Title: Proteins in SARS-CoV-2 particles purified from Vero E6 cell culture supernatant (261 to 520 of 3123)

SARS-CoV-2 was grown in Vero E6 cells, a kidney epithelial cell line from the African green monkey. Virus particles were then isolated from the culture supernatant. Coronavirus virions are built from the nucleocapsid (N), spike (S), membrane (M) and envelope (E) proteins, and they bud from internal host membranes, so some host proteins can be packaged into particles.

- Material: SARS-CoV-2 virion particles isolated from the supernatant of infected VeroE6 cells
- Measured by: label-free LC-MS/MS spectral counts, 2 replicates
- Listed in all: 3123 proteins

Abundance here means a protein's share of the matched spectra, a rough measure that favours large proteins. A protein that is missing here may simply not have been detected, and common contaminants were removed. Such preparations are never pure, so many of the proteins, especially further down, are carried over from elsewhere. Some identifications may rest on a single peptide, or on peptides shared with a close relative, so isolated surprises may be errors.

- XP_007969707.1 (PREDICTED 14-3-3 protein theta)  0.071%
- XP_008015011.1 (PREDICTED protein disulfide-isomerase A3)  0.071%
- XP_007961426.1 (PREDICTED nucleolar RNA helicase 2)  0.071%
- XP_007993315.1 (PREDICTED ras-related protein Rab-11B)  0.07%
- XP_008004350.1 (PREDICTED niban-like protein 1)  0.07%
- XP_007965171.1 (PREDICTED septin-2)  0.07%
- XP_007987782.1 (PREDICTED sodium\potassium-transporting ATPase subunit beta-1)  0.07%
- XP_007975211.1 (PREDICTED ras-related protein Rab-1B isoform X3)  0.069%
- XP_008003570.1 (PREDICTED proliferation-associated protein 2G4)  0.069%
- XP_008010427.1 (PREDICTED vesicle-fusing ATPase isoform X2)  0.069%
- XP_008015732.1 (PREDICTED 60S ribosomal protein L6)  0.069%
- XP_007975583.1 (PREDICTED versican core protein isoform X1)  0.069%
- XP_008015933.1 (PREDICTED putative pre-mRNA-splicing factor ATP-dependent RNA helicase DHX15)  0.069%
- XP_007960987.1 (PREDICTED annexin A11)  0.069%
- XP_007995673.1 (PREDICTED ruvB-like 2 isoform X1)  0.069%
- XP_008015484.1 (PREDICTED cytoplasmic FMR1-interacting protein 1 isoform X1)  0.068%
- XP_007973366.1 (PREDICTED gamma-glutamyltranspeptidase 1 isoform X1)  0.068%
- XP_007977649.1 (PREDICTED splicing factor, proline- and glutamine-rich isoform X1)  0.068%
- XP_008010214.1 (PREDICTED 26S proteasome non-ATPase regulatory subunit 12 isoform X1)  0.067%
- XP_008017334.1 (PREDICTED rho guanine nucleotide exchange factor 4 isoform X1)  0.067%
- XP_007982640.1 (PREDICTED aminoacylase-1 isoform X2)  0.067%
- XP_007974933.1 (PREDICTED lamin)  0.067%
- XP_007973767.1 (PREDICTED tRNA-splicing ligase RtcB homolog)  0.066%
- XP_008012600.1 (PREDICTED heat shock 70 kDa protein 4 isoform X1)  0.066%
- XP_008003590.1 (PREDICTED 60S ribosomal protein L6)  0.066%
- XP_007992896.1 (PREDICTED AP-3 complex subunit delta-1)  0.066%
- XP_007987270.1 (PREDICTED eukaryotic translation initiation factor 3 subunit C)  0.065%
- XP_008015486.1 (PREDICTED cytoplasmic FMR1-interacting protein 1 isoform X3)  0.064%
- XP_008010270.1 (PREDICTED probable ATP-dependent RNA helicase DDX5)  0.064%
- XP_007984894.1 (PREDICTED 26S protease regulatory subunit 10B)  0.064%
- XP_007974518.1 (PREDICTED LOW QUALITY PROTEIN eukaryotic translation initiation factor 3 subunit L)  0.064%
- XP_008017830.1 (PREDICTED LOW QUALITY PROTEIN 60S ribosomal protein L3-like)  0.063%
- XP_008001534.1 (PREDICTED keratin, type II cytoskeletal 2 epidermal)  0.062%
- XP_007980660.1 (PREDICTED 26S protease regulatory subunit 7)  0.062%
- XP_007996386.1 (PREDICTED splicing factor U2AF 65 kDa subunit isoform X1)  0.062%
- XP_007993440.1 (PREDICTED dynamin-2 isoform X1)  0.062%
- XP_007975237.1 (PREDICTED interleukin enhancer-binding factor 2 isoform X1)  0.062%
- XP_008013569.1 (PREDICTED cadherin-related family member 2 isoform X1)  0.062%
- XP_007991518.1 (PREDICTED EH domain-containing protein 1)  0.061%
- XP_007988939.1 (PREDICTED FACT complex subunit SPT16)  0.061%
- XP_007987953.1 (PREDICTED polypeptide N-acetylgalactosaminyltransferase 2 isoform X1)  0.06%
- XP_008009184.1 (PREDICTED 26S proteasome non-ATPase regulatory subunit 11)  0.06%
- XP_007984486.1 (PREDICTED proteasome activator complex subunit 2)  0.06%
- XP_008007038.1 (PREDICTED plastin-1 isoform X1)  0.06%
- XP_008017159.1 (PREDICTED eukaryotic translation initiation factor 3 subunit B)  0.059%
- XP_007992944.1 (PREDICTED guanine nucleotide-binding protein subunit alpha-11)  0.059%
- XP_008011360.1 (PREDICTED eukaryotic initiation factor 4A-III)  0.059%
- XP_008010320.1 (PREDICTED 26S protease regulatory subunit 8 isoform X1)  0.058%
- XP_007994664.1 (PREDICTED calpain small subunit 1)  0.058%
- XP_008001529.1 (PREDICTED keratin, type II cytoskeletal 6A)  0.058%
- XP_007964075.1 (PREDICTED nucleolar protein 58 isoform X1)  0.057%
- XP_007998408.1 (PREDICTED LOW QUALITY PROTEIN keratin, type II cytoskeletal 8-like)  0.057%
- XP_007977721.1 (PREDICTED adenylate kinase 2, mitochondrial isoform X1)  0.057%
- XP_007970972.1 (PREDICTED serine\arginine-rich splicing factor 3)  0.057%
- XP_007991866.1 (PREDICTED splicing factor 3B subunit 3)  0.057%
- XP_007965690.1 (PREDICTED carbonyl reductase)  0.056%
- XP_007995529.1 (PREDICTED 40S ribosomal protein S26-like)  0.056%
- XP_007963326.1 (PREDICTED 26S proteasome non-ATPase regulatory subunit 14)  0.056%
- XP_007985285.1 (PREDICTED alpha-actinin-1 isoform X1)  0.056%
- XP_007978034.1 (PREDICTED hemoglobin subunit alpha)  0.056%
- XP_008012171.1 (PREDICTED asparagine--tRNA ligase, cytoplasmic)  0.056%
- XP_007991371.1 (PREDICTED H\ACA ribonucleoprotein complex subunit 4)  0.056%
- XP_007994911.1 (PREDICTED heterogeneous nuclear ribonucleoprotein L isoform X1)  0.055%
- XP_007971590.1 (PREDICTED histone H2B type 1-M)  0.055%
- XP_008006813.1 (PREDICTED GMP synthase [glutamine-hydrolyzing] isoform X1)  0.055%
- XP_007958560.1 (PREDICTED S-formylglutathione hydrolase)  0.055%
- XP_007973352.1 (PREDICTED transcription factor BTF3 isoform X1)  0.055%
- XP_007974078.1 (PREDICTED hsc70-interacting protein)  0.055%
- XP_007999199.1 (PREDICTED carbonic anhydrase 2)  0.055%
- XP_008010880.1 (PREDICTED 2',3'-cyclic-nucleotide 3'-phosphodiesterase isoform X1)  0.055%
- XP_007958255.1 (PREDICTED heat shock protein 105 kDa isoform X1)  0.055%
- XP_007983643.1 (PREDICTED ruvB-like 1 isoform X1)  0.055%
- XP_008010733.1 (PREDICTED synaptic vesicle membrane protein VAT-1 homolog isoform X1)  0.055%
- XP_008008107.1 (PREDICTED myb-binding protein 1A isoform X1)  0.055%
- XP_008017265.1 (PREDICTED glycogen phosphorylase, brain form isoform X1)  0.054%
- XP_008008308.1 (PREDICTED eukaryotic translation initiation factor 5A-1 isoform X1)  0.054%
- XP_007968532.1 (PREDICTED poly(rC)-binding protein 1)  0.054%
- XP_007993188.1 (PREDICTED tubulin beta-4A chain)  0.054%
- XP_007973902.1 (PREDICTED galectin-1)  0.054%
- XP_007978254.1 (PREDICTED UDP-glucose 4-epimerase isoform X1)  0.054%
- XP_008000914.1 (PREDICTED kinesin-1 heavy chain)  0.054%
- XP_008016093.1 (PREDICTED WD repeat-containing protein 1)  0.054%
- XP_007986090.1 (PREDICTED tectonin beta-propeller repeat-containing protein 2 isoform X1)  0.053%
- XP_007999981.1 (PREDICTED elongation factor 1-delta isoform X6)  0.053%
- XP_008009632.1 (PREDICTED nucleoside diphosphate kinase A)  0.053%
- XP_007991469.1 (PREDICTED non-POU domain-containing octamer-binding protein)  0.053%
- XP_008010810.1 (PREDICTED tubulin gamma-1 chain)  0.053%
- XP_007972722.1 (PREDICTED myosin regulatory light chain 12B)  0.053%
- XP_007972668.1 (PREDICTED small nuclear ribonucleoprotein Sm D1)  0.053%
- XP_008009035.1 (PREDICTED flotillin-2 isoform X1)  0.053%
- XP_007966402.1 (PREDICTED ras-related protein Rab-14)  0.052%
- XP_007999585.1 (PREDICTED 40S ribosomal protein S17)  0.052%
- XP_007972691.1 (PREDICTED tyrosine-protein kinase Yes isoform X1)  0.052%
- XP_008005441.1 (PREDICTED importin-7 isoform X1)  0.052%
- XP_007981545.1 (PREDICTED protein disulfide-isomerase A4)  0.052%
- XP_007968569.1 (PREDICTED glutamine--fructose-6-phosphate aminotransferase [isomerizing] 1 isoform X1)  0.052%
- XP_007979742.1 (PREDICTED ras-related protein Ral-A)  0.052%
- XP_008008964.1 (PREDICTED vitronectin)  0.051%
- XP_008007869.1 (PREDICTED transferrin receptor protein 1 isoform X1)  0.051%
- XP_007994006.1 (PREDICTED ubiquitin-60S ribosomal protein L40 isoform X1)  0.051%
- XP_007972250.1 (PREDICTED 60S ribosomal protein L17)  0.051%
- XP_007963506.1 (PREDICTED lupus La protein)  0.05%
- XP_007984149.1 (PREDICTED ribosomal L1 domain-containing protein 1-like)  0.05%
- XP_007982488.1 (PREDICTED guanine nucleotide-binding protein G(i) subunit alpha-2)  0.05%
- XP_007997109.1 (PREDICTED ras GTPase-activating protein-binding protein 2 isoform X1)  0.05%
- XP_007992151.1 (PREDICTED peroxiredoxin-5, mitochondrial isoform X1)  0.05%
- XP_008008760.1 (PREDICTED protein flightless-1 homolog isoform X1)  0.05%
- XP_007973506.1 (PREDICTED AP-1 complex subunit beta-1 isoform X1)  0.05%
- XP_008000069.1 (PREDICTED 60S ribosomal protein L12)  0.05%
- XP_008007997.1 (PREDICTED 14-3-3 protein epsilon isoform X1)  0.05%
- XP_008002413.1 (PREDICTED plasma membrane calcium-transporting ATPase 1 isoform X1)  0.05%
- XP_008007275.1 (PREDICTED serotransferrin isoform X1)  0.05%
- XP_007959499.1 (PREDICTED threonine--tRNA ligase, cytoplasmic isoform X1)  0.049%
- XP_008015806.1 (PREDICTED 60S ribosomal protein L9)  0.049%
- XP_007979690.1 (PREDICTED biliverdin reductase A isoform X1)  0.049%
- XP_007971393.1 (PREDICTED flotillin-1 isoform X1)  0.049%
- XP_007967323.1 (PREDICTED 40S ribosomal protein S6)  0.049%
- XP_008018141.1 (PREDICTED ribonucleoside-diphosphate reductase large subunit isoform X1)  0.049%
- XP_007999781.1 (PREDICTED protein NDRG1 isoform X1)  0.049%
- XP_007984487.1 (PREDICTED importin-4)  0.049%
- XP_007965638.1 (PREDICTED prohibitin-2)  0.048%
- XP_007998909.1 (PREDICTED ras-related protein Rab-2A isoform X1)  0.048%
- XP_008001802.1 (PREDICTED extended synaptotagmin-1 isoform X1)  0.048%
- XP_008001835.1 (PREDICTED citrate synthase, mitochondrial isoform X1)  0.048%
- XP_008000944.1 (PREDICTED eukaryotic translation initiation factor 3 subunit M)  0.048%
- XP_007975726.1 (PREDICTED putative helicase MOV-10 isoform X1)  0.047%
- XP_007968622.1 (PREDICTED actin-related protein 2)  0.047%
- XP_007967564.1 (PREDICTED pumilio domain-containing protein KIAA0020 homolog)  0.047%
- XP_007996208.1 (PREDICTED catenin delta-1 isoform X1)  0.047%
- XP_008006083.1 (PREDICTED proteasome subunit beta type-1)  0.047%
- XP_008004306.1 (PREDICTED coatomer subunit beta)  0.047%
- XP_007968444.1 (PREDICTED sepiapterin reductase)  0.047%
- XP_007999645.1 (PREDICTED LOW QUALITY PROTEIN multifunctional protein ADE2-like)  0.047%
- XP_008000192.1 (PREDICTED 60S ribosomal protein L8)  0.047%
- XP_007984904.1 (PREDICTED fermitin family homolog 2 isoform X1)  0.046%
- XP_008007438.1 (PREDICTED 26S proteasome non-ATPase regulatory subunit 13)  0.046%
- XP_008019984.1 (PREDICTED 60S ribosomal protein L21 isoform X1)  0.046%
- XP_008009692.1 (PREDICTED canalicular multispecific organic anion transporter 2 isoform X1)  0.046%
- XP_007971027.1 (PREDICTED 60S ribosomal protein L10a)  0.046%
- XP_007968663.1 (PREDICTED malate dehydrogenase, cytoplasmic)  0.046%
- XP_007980754.1 (PREDICTED laminin subunit beta-1)  0.046%
- XP_007968039.1 (PREDICTED 6-phosphofructokinase, liver type)  0.046%
- XP_007971673.1 (PREDICTED histone H1.4)  0.046%
- XP_007991984.1 (PREDICTED 26S proteasome non-ATPase regulatory subunit 7)  0.045%
- XP_007998089.1 (PREDICTED ATP-binding cassette sub-family E member 1)  0.045%
- XP_007982956.1 (PREDICTED filamin-B isoform X1)  0.045%
- NP_001317192.1 (nascent polypeptide-associated complex subunit alpha)  0.045%
- XP_008002346.1 (PREDICTED keratin, type I cytoskeletal 18)  0.045%
- XP_007984735.1 (PREDICTED protein transport protein Sec23A isoform X1)  0.045%
- XP_008000322.1 (PREDICTED aldo-keto reductase family 1 member C1 homolog isoform X1)  0.045%
- XP_008008473.1 (PREDICTED phosphoribosylformylglycinamidine synthase)  0.045%
- XP_008009018.1 (PREDICTED 60S ribosomal protein L23a)  0.044%
- XP_008010980.1 (PREDICTED DNA topoisomerase 2-alpha)  0.044%
- XP_007992611.1 (PREDICTED 60S ribosomal protein L13)  0.044%
- XP_007980275.1 (PREDICTED asparagine synthetase [glutamine-hydrolyzing] isoform X1)  0.044%
- XP_007984416.1 (PREDICTED coatomer subunit gamma-1)  0.044%
- XP_008013350.1 (PREDICTED 60S ribosomal protein L3-like)  0.044%
- XP_007966626.1 (PREDICTED proteasome-associated protein ECM29 homolog isoform X1)  0.044%
- XP_007993252.1 (PREDICTED syntaxin-binding protein 2)  0.043%
- XP_007987612.1 (PREDICTED calcyclin-binding protein isoform X1)  0.043%
- XP_008013709.1 (PREDICTED calnexin)  0.043%
- XP_007973792.1 (PREDICTED DNA replication licensing factor MCM5)  0.043%
- XP_007976360.1 (PREDICTED latrophilin-2 isoform X1)  0.043%
- XP_007973846.1 (PREDICTED eukaryotic translation initiation factor 3 subunit D)  0.043%
- XP_007962140.1 (PREDICTED nucleolar and coiled-body phosphoprotein 1 isoform X1)  0.043%
- XP_007987284.1 (PREDICTED calpain-1 catalytic subunit isoform X2)  0.043%
- XP_007964888.1 (PREDICTED ubiquitin carboxyl-terminal hydrolase 40 isoform X1)  0.043%
- XP_007978874.1 (PREDICTED protein DJ-1)  0.043%
- XP_007978188.1 (PREDICTED chloride intracellular channel protein 4)  0.043%
- XP_007972015.1 (PREDICTED tubulin beta-2B chain-like)  0.043%
- XP_008017770.1 (PREDICTED rab GDP dissociation inhibitor alpha)  0.043%
- XP_008017656.1 (PREDICTED malignant T-cell-amplified sequence 1 isoform X1)  0.042%
- XP_007974200.1 (PREDICTED tubulin--tyrosine ligase-like protein 12 isoform X1)  0.042%
- XP_007981379.1 (PREDICTED single-stranded DNA-binding protein, mitochondrial isoform X1)  0.042%
- XP_008017609.1 (PREDICTED ADP\ATP translocase 2)  0.042%, found in 1 of 2
- XP_007977418.1 (PREDICTED CTP synthase 1 isoform X1)  0.042%
- XP_007977339.1 (PREDICTED nuclease-sensitive element-binding protein 1 isoform X1)  0.042%
- XP_007983739.1 (PREDICTED uridine 5'-monophosphate synthase)  0.041%
- XP_007975615.1 (PREDICTED prostaglandin F2 receptor negative regulator)  0.041%
- XP_007987371.1 (PREDICTED peptidyl-prolyl cis-trans isomerase B)  0.041%
- XP_007999719.1 (PREDICTED protein FAM49B isoform X1)  0.041%
- XP_007973231.1 (PREDICTED ubiquitin fusion degradation protein 1 homolog isoform X1)  0.041%
- XP_007970032.1 (PREDICTED insulin-like growth factor 2 mRNA-binding protein 2 isoform X1)  0.041%
- XP_007973739.1 (PREDICTED 14-3-3 protein eta isoform X2)  0.041%
- XP_007983059.1 (PREDICTED 26S proteasome non-ATPase regulatory subunit 6 isoform X1)  0.041%
- XP_008001220.1 (PREDICTED 6-phosphofructokinase, muscle type isoform X1)  0.041%
- XP_007967740.1 (PREDICTED guanine nucleotide-binding protein G(q) subunit alpha)  0.041%
- XP_007993639.1 (PREDICTED LOW QUALITY PROTEIN neutral alpha-glucosidase AB)  0.04%
- XP_007984742.1 (PREDICTED multidrug resistance-associated protein 1 isoform X1)  0.04%
- XP_008016595.1 (PREDICTED 14-3-3 protein gamma)  0.04%
- XP_007995695.1 (PREDICTED U1 small nuclear ribonucleoprotein 70 kDa isoform X1)  0.04%
- XP_008012480.1 (PREDICTED lamin-B1)  0.04%
- XP_007997054.1 (PREDICTED alpha-fetoprotein)  0.04%
- XP_007979140.1 (PREDICTED guanine nucleotide-binding protein G(I)\G(S)\G(T) subunit beta-1)  0.04%
- XP_008017757.1 (PREDICTED deoxyribonuclease-1-like 1)  0.04%
- XP_007974094.1 (PREDICTED ran GTPase-activating protein 1 isoform X2)  0.04%, found in 1 of 2
- XP_007959247.1 (PREDICTED programmed cell death protein 6 isoform X1)  0.039%
- XP_007977488.1 (PREDICTED polyadenylate-binding protein 4 isoform X1)  0.039%
- XP_007991538.1 (PREDICTED cleavage and polyadenylation specificity factor subunit 5)  0.039%
- XP_007971084.1 (PREDICTED high mobility group protein HMG-I\HMG-Y isoform X1)  0.039%
- XP_007988925.1 (PREDICTED heterogeneous nuclear ribonucleoproteins C1\C2 isoform X3)  0.039%
- XP_007975747.1 (PREDICTED F-actin-capping protein subunit alpha-1)  0.039%
- XP_007997232.1 (PREDICTED heterogeneous nuclear ribonucleoprotein D0 isoform X1)  0.039%
- XP_007996650.1 (PREDICTED transcription intermediary factor 1-beta isoform X1)  0.039%
- XP_007973101.1 (PREDICTED protein phosphatase 1F)  0.039%
- XP_008007479.1 (PREDICTED 60S ribosomal protein L15)  0.039%
- XP_007958517.1 (PREDICTED translationally-controlled tumor protein)  0.039%
- XP_007979810.1 (PREDICTED septin-7 isoform X1)  0.038%
- XP_007960296.1 (PREDICTED serine\threonine-protein phosphatase 2A catalytic subunit beta isoform)  0.038%
- XP_007969893.1 (PREDICTED 40S ribosomal protein SA isoform X2)  0.038%, found in 1 of 2
- XP_007982413.1 (PREDICTED transforming protein RhoA)  0.038%
- XP_007995554.1 (PREDICTED alpha-soluble NSF attachment protein)  0.038%
- XP_008009127.1 (PREDICTED bleomycin hydrolase isoform X1)  0.038%
- XP_007965613.1 (PREDICTED ubiquitin carboxyl-terminal hydrolase 5 isoform X2)  0.038%
- XP_007963048.1 (PREDICTED aspartate--tRNA ligase, cytoplasmic)  0.038%
- XP_008004944.1 (PREDICTED utrophin isoform X1)  0.038%
- XP_007965543.1 (PREDICTED putative ribosomal RNA methyltransferase NOP2 isoform X1)  0.038%
- XP_007984940.1 (PREDICTED galectin-3)  0.038%
- XP_007994441.1 (PREDICTED DNA damage-binding protein 1)  0.038%
- XP_007984155.1 (PREDICTED 60S ribosomal protein L24)  0.038%
- XP_008011251.1 (PREDICTED prohibitin)  0.038%, found in 1 of 2
- XP_007965173.1 (PREDICTED vigilin)  0.038%
- XP_008016663.1 (PREDICTED neurosecretory protein VGF)  0.038%
- XP_008018968.1 (PREDICTED radixin isoform X1)  0.038%
- XP_007963733.1 (PREDICTED protein phosphatase 1 regulatory subunit 1C isoform X1)  0.038%
- XP_007967222.1 (PREDICTED cytoplasmic aconitate hydratase)  0.038%
- XP_007993434.1 (PREDICTED interleukin enhancer-binding factor 3 isoform X1)  0.038%
- XP_007962950.1 (PREDICTED actin-related protein 3 isoform X1)  0.037%
- XP_008003572.1 (PREDICTED methionine--tRNA ligase, cytoplasmic-like)  0.037%
- XP_007977793.1 (PREDICTED eukaryotic translation initiation factor 3 subunit I)  0.037%
- XP_008003802.1 (PREDICTED protein transport protein Sec16A isoform X1)  0.037%
- XP_008019309.1 (PREDICTED probable ATP-dependent RNA helicase DDX6)  0.037%
- XP_007963667.1 (PREDICTED titin isoform X1)  0.037%
- XP_007961369.1 (PREDICTED inorganic pyrophosphatase)  0.037%
- XP_007980918.1 (PREDICTED protein FAM3C)  0.036%
- XP_008013706.1 (PREDICTED LOW QUALITY PROTEIN heterogeneous nuclear ribonucleoprotein H)  0.036%
- XP_008001934.1 (PREDICTED serine hydroxymethyltransferase, mitochondrial isoform X3)  0.036%, found in 1 of 2
- XP_007994770.1 (PREDICTED pre-mRNA-processing factor 19)  0.036%
- XP_008010005.1 (PREDICTED 40S ribosomal protein S21)  0.036%
- XP_008002557.1 (PREDICTED SCY1-like protein 2 isoform X1)  0.036%
- XP_008014743.1 (PREDICTED 60S ribosomal protein L18)  0.036%
- XP_007965964.1 (PREDICTED serine-threonine kinase receptor-associated protein)  0.036%
- XP_007978461.1 (PREDICTED aflatoxin B1 aldehyde reductase member 4)  0.036%
- XP_008003075.1 (PREDICTED phosphatidylethanolamine-binding protein 1 isoform X1)  0.036%
- XP_007993943.1 (PREDICTED 60S ribosomal protein L18a isoform X1)  0.036%
- XP_008006352.1 (PREDICTED eukaryotic translation initiation factor 5B isoform X1)  0.036%
- XP_007975945.1 (PREDICTED syntaxin-binding protein 3)  0.036%
- XP_008016593.1 (PREDICTED heat shock protein beta-1)  0.035%
- XP_008005659.1 (PREDICTED prolyl endopeptidase isoform X1)  0.035%
- XP_007980205.1 (PREDICTED adseverin)  0.035%
- XP_007960253.1 (PREDICTED ras-related protein Rap-1b)  0.035%
- XP_007997238.1 (PREDICTED heterogeneous nuclear ribonucleoprotein D-like isoform X1)  0.035%
- XP_007973084.1 (PREDICTED microtubule-associated protein 1B isoform X1)  0.035%
- XP_007985510.1 (PREDICTED transmembrane emp24 domain-containing protein 10)  0.035%
- XP_008006008.1 (PREDICTED eukaryotic translation initiation factor 3 subunit F)  0.035%
- XP_008017126.1 (PREDICTED 40S ribosomal protein S19)  0.034%
- XP_007985247.1 (PREDICTED eukaryotic translation initiation factor 2 subunit 1)  0.034%
- XP_007998758.1 (PREDICTED DNA replication licensing factor MCM4)  0.034%
- XP_007989972.1 (PREDICTED 3-hydroxyacyl-CoA dehydrogenase type-2)  0.034%
- XP_008002437.1 (PREDICTED ubiquitin-conjugating enzyme E2 N)  0.034%